## Os02g0554100 (Os02g0554100 protein) in Oryza sativa

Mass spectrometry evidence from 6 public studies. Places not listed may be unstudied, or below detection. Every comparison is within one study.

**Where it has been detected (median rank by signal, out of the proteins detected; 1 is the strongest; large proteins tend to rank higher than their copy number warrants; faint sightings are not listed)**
  shoot (Oryza sativa with Rhizoctonia solani)	#1300 of 4300 (1 study)
  shoot	#1800 of 4300 (1 study)
  seedling	#1800 of 4200 (1 study)
  leaf	#2800 of 7700 (4 studies, 500 to 4000)